Ethyl glucopyranoside

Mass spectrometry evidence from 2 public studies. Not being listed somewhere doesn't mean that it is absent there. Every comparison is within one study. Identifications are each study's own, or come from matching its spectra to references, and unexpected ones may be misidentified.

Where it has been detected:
• seed (Lens culinaris) — 1 study
• seed (Vigna unguiculata) — 1 study

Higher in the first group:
• seeds of cowpea (Vigna unguiculata) | germinated 24 h (30 °C, 6 h light, 110% water) vs soaked 5 h | 600000× (n=3)

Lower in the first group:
• seeds of cowpea (Vigna unguiculata) | 35 °C vs 25 °C germination, both 12 h light and 140% water | 1.6× (n=3)